# Scyl3 Protein-associating with the carboxyl-terminal domain of ezrin in Mus musculus

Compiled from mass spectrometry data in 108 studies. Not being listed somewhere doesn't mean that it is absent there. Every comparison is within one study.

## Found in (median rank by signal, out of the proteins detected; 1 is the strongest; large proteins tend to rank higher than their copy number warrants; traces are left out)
- pancreas [no. 1600 of 7000 (3 studies, 1000 to 2900)]
- MIN6 cells [no. 2800 of 8300 (1 study)]
- late 1-cell embryo [no. 2400 of 5200 (2 studies)]
- intestinal crypts [no. 2200 of 4100 (1 study)]
- lineage-negative bone marrow cells [no. 2200 of 4000 (1 study)]
- activated B cells [no. 3100 of 7800 (2 studies, 2900 to 3400)]
- late 2-cell embryo [no. 2700 of 5200 (2 studies)]
- MII oocytes [no. 2800 of 5200 (2 studies, 2400 to 3100)]
- proximal colon [no. 3000 of 5900 (1 study)]
- distal colon [no. 3000 of 6000 (1 study)]
- BV-2 cells [no. 3300 of 7100 (2 studies, 1600 to 5000)]
- colon (Mus musculus with Citrobacter rodentium) [no. 2800 of 4700 (1 study)]
- primary neurons [no. 3900 of 9200 (1 study)]
- pancreatic islets [no. 3500 of 7200 (4 studies, 2300 to 4000)]
- IMG microglial cells [no. 3700 of 7700 (2 studies, 3500 to 3800)]
- B16-F10 cells [no. 3800 of 7400 (1 study)]
- activated splenocytes [no. 3200 of 5000 (1 study)]
- activated CD4+ T cells [no. 3000 of 4400 (1 study)]
- liver [no. 3800 of 7300 (16 studies, middle half 3000 to 4700)]
- Paneth cells [no. 3100 of 4600 (1 study)]
- ileum [no. 3600 of 6100 (1 study)]
- colon [no. 4500 of 9400 (2 studies, 3800 to 5100)]
- Paneth cells (Mus musculus with Salmonella enterica) [no. 3200 of 4600 (1 study)]
- Ba/F3 cells [no. 3500 of 5700 (1 study)]
- colon epithelial cells [no. 4100 of 7700 (1 study)]
- AML cells [no. 3600 of 5600 (1 study)]
- embryo head [no. 4100 of 7400 (1 study)]
- kidney [no. 4500 of 8700 (2 studies, 3600 to 5300)]
- γδT17 cells [no. 3800 of 6100 (1 study)]
- mini-oocytes [no. 3800 of 6000 (1 study)]
- immortalized bone marrow-derived macrophages [no. 3500 of 5100 (1 study)]
- ML-1 cells [no. 4100 of 7100 (1 study)]
- cytotoxic T cells [no. 4000 of 6700 (4 studies, 2600 to 4300)]
- blood progenitor cells [no. 4500 of 8300 (1 study)]
- RAW264.7 cells [no. 3700 of 5500 (2 studies, 3200 to 4200)]
- podocytes [no. 4300 of 7400 (1 study)]
- bone marrow inflammatory monocytes [no. 4200 of 6700 (1 study)]
- hepatocytes [no. 4300 of 7100 (2 studies, 4100 to 4500)]
- B cells [no. 4200 of 6800 (2 studies, 3900 to 4500)]
- epididymal white adipose tissue [no. 4200 of 6700 (2 studies, 4200 to 4300)]
- lung [no. 5000 of 9100 (3 studies, 3800 to 6300)]
- embryonic fibroblasts [no. 4600 of 7600 (4 studies, 3900 to 5500)]
- blood myeloid cells [no. 4100 of 6000 (1 study)]
- CD4+ T cells [no. 4300 of 6600 (2 studies, 3800 to 4900)]
- Th2 cells [no. 4500 of 7200 (2 studies, 4300 to 4700)]
- bone marrow-derived macrophages [no. 4500 of 7100 (4 studies, 3800 to 4900)]
- CD8+ T cells [no. 4500 of 7000 (6 studies, 3800 to 4600)]
- MH22a cells [no. 4300 of 6300 (1 study)]
- N9 microglia [no. 4300 of 6300 (1 study)]
- thymus [no. 4900 of 8000 (1 study)]
- round spermatids [no. 4600 of 7000 (1 study)]
- spleen [no. 5000 of 8300 (5 studies, 1900 to 5500)]
- MutuDC cells [no. 4400 of 6400 (1 study)]
- brain endothelial cells [no. 4700 of 7200 (1 study)]
- mast cells [no. 4500 of 6600 (1 study)]
- spinal cord macrophages [no. 5200 of 8400 (1 study)]
- glomeruli [no. 5600 of 9700 (1 study)]
- cultured microglia [no. 4800 of 7000 (1 study)]
- T cells [no. 5100 of 7400 (1 study)]
- hepatoma cells [no. 5500 of 8600 (1 study)]
- intestine [no. 5500 of 8000 (1 study)]
- hippocampal neurons [no. 5500 of 8000 (1 study)]
- testis [no. 6400 of 9500 (2 studies, 5800 to 6900)]
- brain [no. 7000 of 11000 (1 study)]

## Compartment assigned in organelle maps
- cytoplasm [liver]

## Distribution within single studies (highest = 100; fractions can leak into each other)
- liver 100, kidney 97, brain 49

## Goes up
- LPS + IL-4 stimulation vs naive, in primary B cells from mouse lymph nodes, activated in culture: 1.9× (n=3)
- Lrrc58 siRNA A vs scramble siRNA, in primary hepatocytes isolated from mouse liver, cultured: 1.4× (n=5)
- hepatocyte-specific Atg7 knockout vs control, in cytoplasmic fraction of livers from 3-month-old C57BL/6 mice: 1.7×
- hepatocyte Atg7 knockout with p62 S351A vs control, in cytoplasmic fraction of livers from 3-month-old C57BL/6 mice: 2.1×
- C26 tumour-bearing cachexia vs PBS control, both vehicle-treated, in liver of adult male CD2F1 mice: 1.6× (n=4)
- HCC recurrence vs no recurrence, in distant normal liver tissue of mice with hepatocellular carcinoma: 2.2× (n=7)

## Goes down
- hepatocyte Tsc1 knockout with RagA GTP vs wild type, in livers of adult female mice after 24 h fasting: 1.4× (n=4)

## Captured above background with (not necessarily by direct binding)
- gamma1-COP-ultraID pull-down vs Ago2-ultraID pull-down, mock-treated, in streptavidin pull-downs from mouse P19 cells expressing gamma1-COP-ultraID vs streptavidin pull-downs from mouse P19 cells expressing ultraID-Ago2: quantified only in gamma1-COP mock (n=3)
- gamma2-COP-ultraID pull-down vs Ago2-ultraID pull-down, mock-treated, in streptavidin pull-downs from mouse P19 cells expressing gamma2-COP-ultraID vs streptavidin pull-downs from mouse P19 cells expressing ultraID-Ago2: quantified only in gamma2-COP mock (n=3)

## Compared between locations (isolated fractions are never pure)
- kidney vs brain, in Mus musculus: 1.9× higher (n=2)
- liver vs brain, in Mus musculus: 2× higher (n=2)
- thymus vs spleen, in Mus musculus: quantified only in spleen (n=3)

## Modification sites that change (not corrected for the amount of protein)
- S435 phosphorylation (Q9DBQ7): JAK2 V617F vs wild-type JAK2, both untreated, in mouse Ba/F3 pro-B cells expressing JAK2: 4.5× higher (n=4)
- S435 phosphorylation (Q9DBQ7): EPO vs untreated, wild-type JAK2, in mouse Ba/F3 pro-B cells expressing JAK2: 2.8× higher (n=4)
- S439 phosphorylation (Q9DBQ7): etoposide (0.5 µM, 4 h) vs untreated, in mouse embryonic stem cells grown in SILAC medium: 1.9× lower (n=2)
- S616 phosphorylation (Q9DBQ7): quizartinib (24 h) vs untreated, in mouse Ba/F3 cells expressing FLT3-ITD with the insertion in the juxtamembrane domain: 1.7× lower (n=4)
- S616 phosphorylation (Q9DBQ7): human ULK1 re-expression vs vector control, both starved in HBSS, in ULK1/ULK2 double knockout mouse embryonic fibroblasts: 1.5× lower (n=5)
- Y484 phosphotyrosine (Q9DBQ7): Fgfr2 lacking exon 18 vs full-length Fgfr2, in mouse NMuMG mammary epithelial cells stably expressing the indicated construct: 2.1× lower (n=3)